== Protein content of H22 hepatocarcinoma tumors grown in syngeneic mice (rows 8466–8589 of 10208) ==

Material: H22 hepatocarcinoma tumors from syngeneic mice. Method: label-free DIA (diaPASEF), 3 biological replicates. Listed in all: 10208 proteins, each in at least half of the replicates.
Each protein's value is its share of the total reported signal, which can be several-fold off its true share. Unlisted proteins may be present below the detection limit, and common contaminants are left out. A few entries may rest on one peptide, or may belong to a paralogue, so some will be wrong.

{"gene name": "Taf1d", "protein name": "TATA box-binding protein-associated factor RNA polymerase I subunit D", "abundance (ppm)": 2.2, "seen in": "3/3"}
{"gene name": "Tcf12", "protein name": "Transcription factor 12", "abundance (ppm)": 2.2, "seen in": "3/3"}
{"gene name": "Zdhhc12", "protein name": "Palmitoyltransferase ZDHHC12", "abundance (ppm)": 2.2, "seen in": "3/3"}
{"gene name": "Ogg1", "protein name": "N-glycosylase/DNA lyase", "abundance (ppm)": 2.2, "seen in": "3/3"}
{"gene name": "Abi2", "protein name": "Abl interactor 2", "abundance (ppm)": 2.2, "seen in": "3/3"}
{"gene name": "Cklf", "protein name": "Chemokine-like factor", "abundance (ppm)": 2.2, "seen in": "3/3"}
{"gene name": "Pomt1", "protein name": "Protein O-mannosyl-transferase 1", "abundance (ppm)": 2.2, "seen in": "3/3"}
{"gene name": "Ccdc32", "protein name": "Coiled-coil domain-containing protein 32", "abundance (ppm)": 2.2, "seen in": "3/3"}
{"gene name": "Fbxl4", "protein name": "F-box/LRR-repeat protein 4", "abundance (ppm)": 2.2, "seen in": "3/3"}
{"gene name": "Ipcef1", "protein name": "Interactor protein for cytohesin exchange factors 1", "abundance (ppm)": 2.2, "seen in": "3/3"}
{"gene name": "Abcb1a", "protein name": "ATP-dependent translocase ABCB1", "abundance (ppm)": 2.2, "seen in": "3/3"}
{"gene name": "Znf652", "protein name": "Zinc finger protein 652", "abundance (ppm)": 2.2, "seen in": "3/3"}
{"gene name": "Smug1", "protein name": "Single-strand selective monofunctional uracil DNA glycosylase", "abundance (ppm)": 2.2, "seen in": "3/3"}
{"gene name": "Shq1", "protein name": "Protein SHQ1 homolog", "abundance (ppm)": 2.2, "seen in": "3/3"}
{"gene name": "Slc27a3", "protein name": "Long-chain fatty acid transport protein 3", "abundance (ppm)": 2.2, "seen in": "3/3"}
{"gene name": "Il15ra", "protein name": "Interleukin-15 receptor subunit alpha", "abundance (ppm)": 2.2, "seen in": "3/3"}
{"gene name": "Ankrd49", "protein name": "Ankyrin repeat domain-containing protein 49", "abundance (ppm)": 2.2, "seen in": "3/3"}
{"gene name": "Pms2", "protein name": "Mismatch repair endonuclease PMS2", "abundance (ppm)": 2.2, "seen in": "3/3"}
{"gene name": "Trim35", "protein name": "E3 ubiquitin-protein ligase TRIM35", "abundance (ppm)": 2.2, "seen in": "3/3"}
{"gene name": "Lrp8", "protein name": "Low-density lipoprotein receptor-related protein 8", "abundance (ppm)": 2.2, "seen in": "3/3"}
{"gene name": "Fam193a", "protein name": "Protein FAM193A", "abundance (ppm)": 2.1, "seen in": "3/3"}
{"gene name": "Sgsm3", "protein name": "Small G protein signaling modulator 3", "abundance (ppm)": 2.1, "seen in": "3/3"}
{"gene name": "Epc1", "protein name": "Enhancer of polycomb homolog 1", "abundance (ppm)": 2.1, "seen in": "3/3"}
{"gene name": "Klhdc10", "protein name": "Kelch domain-containing protein 10", "abundance (ppm)": 2.1, "seen in": "3/3"}
{"gene name": "Cluap1", "protein name": "Clusterin-associated protein 1", "abundance (ppm)": 2.1, "seen in": "3/3"}
{"gene name": "Scn8a", "protein name": "Sodium channel protein type 8 subunit alpha", "abundance (ppm)": 2.1, "seen in": "3/3"}
{"gene name": "Crybg3", "protein name": "Beta/gamma crystallin domain-containing protein 3", "abundance (ppm)": 2.1, "seen in": "3/3"}
{"gene name": "Pxylp1", "protein name": "2-phosphoxylose phosphatase 1", "abundance (ppm)": 2.1, "seen in": "3/3"}
{"gene name": "Tlcd1", "protein name": "TLC domain-containing protein 1", "abundance (ppm)": 2.1, "seen in": "3/3"}
{"gene name": "Smim13", "protein name": "Small integral membrane protein 13", "abundance (ppm)": 2.1, "seen in": "3/3"}
{"gene name": "Ppp2r3c", "protein name": "Serine/threonine-protein phosphatase 2A regulatory subunit B'' subunit gamma", "abundance (ppm)": 2.1, "seen in": "3/3"}
{"gene name": "Mapk8ip3", "protein name": "C-Jun-amino-terminal kinase-interacting protein 3", "abundance (ppm)": 2.1, "seen in": "3/3"}
{"gene name": "Fmc1", "protein name": "Protein FMC1 homolog", "abundance (ppm)": 2.1, "seen in": "3/3"}
{"gene name": "Lck", "protein name": "Proto-oncogene tyrosine-protein kinase LCK", "abundance (ppm)": 2.1, "seen in": "3/3"}
{"gene name": "Grap2", "protein name": "GRB2-related adaptor protein 2", "abundance (ppm)": 2.1, "seen in": "3/3"}
{"gene name": "Serpina7", "protein name": "Thyroxine-binding globulin", "abundance (ppm)": 2.1, "seen in": "3/3"}
{"gene name": "Abhd15", "protein name": "Protein ABHD15", "abundance (ppm)": 2.1, "seen in": "2/3"}
{"gene name": "Wdcp", "protein name": "WD repeat and coiled-coil-containing protein", "abundance (ppm)": 2.1, "seen in": "3/3"}
{"gene name": "Cd99l2", "protein name": "CD99 antigen-like protein 2", "abundance (ppm)": 2.1, "seen in": "3/3"}
{"gene name": "Map4k2", "protein name": "Mitogen-activated protein kinase kinase kinase kinase 2", "abundance (ppm)": 2.1, "seen in": "3/3"}
{"gene name": "P2ry6", "protein name": "P2Y purinoceptor 6", "abundance (ppm)": 2.1, "seen in": "3/3"}
{"gene name": "Ofd1", "protein name": "Centriole and centriolar satellite protein OFD1", "abundance (ppm)": 2.1, "seen in": "3/3"}
{"gene name": "Il4r", "protein name": "Interleukin-4 receptor subunit alpha", "abundance (ppm)": 2.1, "seen in": "3/3"}
{"gene name": "Plpp5", "protein name": "Phospholipid phosphatase 5", "abundance (ppm)": 2.1, "seen in": "3/3"}
{"gene name": "Nefl", "protein name": "Neurofilament light polypeptide", "abundance (ppm)": 2.1, "seen in": "3/3"}
{"gene name": "Magi1", "protein name": "Membrane-associated guanylate kinase, WW and PDZ domain-containing protein 1", "abundance (ppm)": 2.1, "seen in": "3/3"}
{"gene name": "Zfp57", "protein name": "Zinc finger protein 57", "abundance (ppm)": 2.1, "seen in": "3/3"}
{"gene name": "B3galt4", "protein name": "Beta-1,3-galactosyltransferase 4", "abundance (ppm)": 2.1, "seen in": "3/3"}
{"gene name": "Q149G0", "protein name": "UPF0561 protein C2orf68 homolog", "abundance (ppm)": 2.1, "seen in": "3/3"}
{"gene name": "Abhd18", "protein name": "Protein ABHD18", "abundance (ppm)": 2.1, "seen in": "3/3"}
{"gene name": "Irgc", "protein name": "Interferon-inducible GTPase 5", "abundance (ppm)": 2.1, "seen in": "2/3"}
{"gene name": "Cep68", "protein name": "Centrosomal protein of 68 kDa", "abundance (ppm)": 2.1, "seen in": "3/3"}
{"gene name": "Pcnx3", "protein name": "Pecanex-like protein 3", "abundance (ppm)": 2.1, "seen in": "3/3"}
{"gene name": "Pknox1", "protein name": "Homeobox protein PKNOX1", "abundance (ppm)": 2.1, "seen in": "3/3"}
{"gene name": "Ptpro", "protein name": "Receptor-type tyrosine-protein phosphatase O", "abundance (ppm)": 2.1, "seen in": "3/3"}
{"gene name": "Clec4e", "protein name": "C-type lectin domain family 4 member E", "abundance (ppm)": 2.1, "seen in": "3/3"}
{"gene name": "Csf2rb", "protein name": "Cytokine receptor common subunit beta", "abundance (ppm)": 2.1, "seen in": "3/3"}
{"gene name": "Mysm1", "protein name": "Deubiquitinase MYSM1", "abundance (ppm)": 2.1, "seen in": "3/3"}
{"gene name": "Cinp", "protein name": "Cyclin-dependent kinase 2-interacting protein", "abundance (ppm)": 2.1, "seen in": "3/3"}
{"gene name": "Osbpl1a", "protein name": "Oxysterol-binding protein-related protein 1", "abundance (ppm)": 2.1, "seen in": "3/3"}
{"gene name": "Adam23", "protein name": "Disintegrin and metalloproteinase domain-containing protein 23", "abundance (ppm)": 2.1, "seen in": "3/3"}
{"gene name": "Dram1", "protein name": "DNA damage-regulated autophagy modulator protein 1", "abundance (ppm)": 2.1, "seen in": "2/3"}
{"gene name": "Aldh5a1", "protein name": "Succinate-semialdehyde dehydrogenase, mitochondrial", "abundance (ppm)": 2.1, "seen in": "3/3"}
{"gene name": "Lats1", "protein name": "Serine/threonine-protein kinase LATS1", "abundance (ppm)": 2.1, "seen in": "3/3"}
{"gene name": "TCAIM", "protein name": "T-cell activation inhibitor, mitochondrial", "abundance (ppm)": 2.1, "seen in": "3/3"}
{"gene name": "Axin1", "protein name": "Axin-1", "abundance (ppm)": 2.1, "seen in": "3/3"}
{"gene name": "Grap", "protein name": "GRB2-related adapter protein", "abundance (ppm)": 2.1, "seen in": "3/3"}
{"gene name": "Mier2", "protein name": "Mesoderm induction early response protein 2", "abundance (ppm)": 2.1, "seen in": "3/3"}
{"gene name": "Q9CWU4", "protein name": "UPF0690 protein C1orf52 homolog", "abundance (ppm)": 2.1, "seen in": "3/3"}
{"gene name": "Sesn3", "protein name": "Sestrin-3", "abundance (ppm)": 2.1, "seen in": "3/3"}
{"gene name": "Sntb1", "protein name": "Beta-1-syntrophin", "abundance (ppm)": 2.1, "seen in": "3/3"}
{"gene name": "Inpp4b", "protein name": "Type II inositol 3,4-bisphosphate 4-phosphatase", "abundance (ppm)": 2.1, "seen in": "3/3"}
{"gene name": "Zmat3", "protein name": "Zinc finger matrin-type protein 3", "abundance (ppm)": 2.1, "seen in": "3/3"}
{"gene name": "Sgcb", "protein name": "Beta-sarcoglycan", "abundance (ppm)": 2.1, "seen in": "3/3"}
{"gene name": "Slc16a10", "protein name": "Monocarboxylate transporter 10", "abundance (ppm)": 2.1, "seen in": "3/3"}
{"gene name": "Mllt3", "protein name": "Protein AF-9", "abundance (ppm)": 2.1, "seen in": "3/3"}
{"gene name": "Lnx2", "protein name": "Ligand of Numb protein X 2", "abundance (ppm)": 2.1, "seen in": "3/3"}
{"gene name": "Senp5", "protein name": "Sentrin-specific protease 5", "abundance (ppm)": 2.1, "seen in": "2/3"}
{"gene name": "Tnfrsf14", "protein name": "Tumor necrosis factor receptor superfamily member 14", "abundance (ppm)": 2.1, "seen in": "3/3"}
{"gene name": "Ern1", "protein name": "Serine/threonine-protein kinase/endoribonuclease IRE1", "abundance (ppm)": 2.1, "seen in": "3/3"}
{"gene name": "Dph3", "protein name": "Diphthamide biosynthesis protein 3", "abundance (ppm)": 2.1, "seen in": "3/3"}
{"gene name": "Ankrd39", "protein name": "Ankyrin repeat domain-containing protein 39", "abundance (ppm)": 2.1, "seen in": "3/3"}
{"gene name": "Cep290", "protein name": "Centrosomal protein of 290 kDa", "abundance (ppm)": 2.1, "seen in": "3/3"}
{"gene name": "Fabp9", "protein name": "Fatty acid-binding protein 9", "abundance (ppm)": 2.1, "seen in": "3/3"}
{"gene name": "Gramd1b", "protein name": "Protein Aster-B", "abundance (ppm)": 2.1, "seen in": "3/3"}
{"gene name": "Elovl6", "protein name": "Very long chain fatty acid elongase 6", "abundance (ppm)": 2, "seen in": "3/3"}
{"gene name": "Ccdc80", "protein name": "Coiled-coil domain-containing protein 80", "abundance (ppm)": 2, "seen in": "3/3"}
{"gene name": "Traf4", "protein name": "TNF receptor-associated factor 4", "abundance (ppm)": 2, "seen in": "3/3"}
{"gene name": "Q80X32", "protein name": "UPF0461 protein C5orf24 homolog", "abundance (ppm)": 2, "seen in": "3/3"}
{"gene name": "G6pc3", "protein name": "Glucose-6-phosphatase 3", "abundance (ppm)": 2, "seen in": "3/3"}
{"gene name": "Fhip1b", "protein name": "FHF complex subunit HOOK-interacting protein 1B", "abundance (ppm)": 2, "seen in": "3/3"}
{"gene name": "Cfap410", "protein name": "Cilia- and flagella-associated protein 410", "abundance (ppm)": 2, "seen in": "3/3"}
{"gene name": "Sugp2", "protein name": "SURP and G-patch domain-containing protein 2", "abundance (ppm)": 2, "seen in": "3/3"}
{"gene name": "Grb14", "protein name": "Growth factor receptor-bound protein 14", "abundance (ppm)": 2, "seen in": "3/3"}
{"gene name": "Ndor1", "protein name": "NADPH-dependent diflavin oxidoreductase 1", "abundance (ppm)": 2, "seen in": "3/3"}
{"gene name": "Dynll2", "protein name": "Dynein light chain 2, cytoplasmic", "abundance (ppm)": 2, "seen in": "3/3"}
{"gene name": "Dennd5a", "protein name": "DENN domain-containing protein 5A", "abundance (ppm)": 2, "seen in": "3/3"}
{"gene name": "Scmh1", "protein name": "Polycomb protein SCMH1", "abundance (ppm)": 2, "seen in": "3/3"}
{"gene name": "Ift20", "protein name": "Intraflagellar transport protein 20 homolog", "abundance (ppm)": 2, "seen in": "3/3"}
{"gene name": "Pcgf6", "protein name": "Polycomb group RING finger protein 6", "abundance (ppm)": 2, "seen in": "3/3"}
{"gene name": "Tlr5", "protein name": "Toll-like receptor 5", "abundance (ppm)": 2, "seen in": "2/3"}
{"gene name": "Evpl", "protein name": "Envoplakin", "abundance (ppm)": 2, "seen in": "3/3"}
{"gene name": "Cenps", "protein name": "Centromere protein S", "abundance (ppm)": 2, "seen in": "3/3"}
{"gene name": "Znf335", "protein name": "Zinc finger protein 335", "abundance (ppm)": 2, "seen in": "3/3"}
{"gene name": "Tp53", "protein name": "Cellular tumor antigen p53", "abundance (ppm)": 2, "seen in": "3/3"}
{"gene name": "Add2", "protein name": "Beta-adducin", "abundance (ppm)": 2, "seen in": "3/3"}
{"gene name": "Cep350", "protein name": "Centrosome-associated protein 350", "abundance (ppm)": 2, "seen in": "3/3"}
{"gene name": "Ryr2", "protein name": "Ryanodine receptor 2", "abundance (ppm)": 2, "seen in": "3/3"}
{"gene name": "Trim34a", "protein name": "E3 ubiquitin-protein ligase TRIM34A", "abundance (ppm)": 2, "seen in": "3/3"}
{"gene name": "Sfrp2", "protein name": "Secreted frizzled-related protein 2", "abundance (ppm)": 2, "seen in": "3/3"}
{"gene name": "Tnfrsf1a", "protein name": "Tumor necrosis factor receptor superfamily member 1A", "abundance (ppm)": 2, "seen in": "3/3"}
{"gene name": "Arv1", "protein name": "Protein ARV1", "abundance (ppm)": 2, "seen in": "3/3"}
{"gene name": "Tbc1d31", "protein name": "TBC1 domain family member 31", "abundance (ppm)": 2, "seen in": "3/3"}
{"gene name": "Abhd2", "protein name": "Monoacylglycerol lipase ABHD2", "abundance (ppm)": 2, "seen in": "3/3"}
{"gene name": "Sp2", "protein name": "Transcription factor Sp2", "abundance (ppm)": 2, "seen in": "3/3"}
{"gene name": "Dsg2", "protein name": "Desmoglein-2", "abundance (ppm)": 2, "seen in": "3/3"}
{"gene name": "Lmo4", "protein name": "LIM domain transcription factor LMO4", "abundance (ppm)": 2, "seen in": "3/3"}
{"gene name": "Gmnn", "protein name": "Geminin", "abundance (ppm)": 2, "seen in": "3/3"}
{"gene name": "Ticam2", "protein name": "TIR domain-containing adapter molecule 2", "abundance (ppm)": 2, "seen in": "2/3"}
{"gene name": "Hif1a", "protein name": "Hypoxia-inducible factor 1-alpha", "abundance (ppm)": 2, "seen in": "3/3"}
{"gene name": "Bace1", "protein name": "Beta-secretase 1", "abundance (ppm)": 2, "seen in": "2/3"}
{"gene name": "D3Ertd751e", "protein name": "UPF0462 protein C4orf33 homolog", "abundance (ppm)": 2, "seen in": "3/3"}
{"gene name": "Cntrl", "protein name": "Centriolin", "abundance (ppm)": 2, "seen in": "3/3"}
{"gene name": "Tuft1", "protein name": "Tuftelin", "abundance (ppm)": 2, "seen in": "3/3"}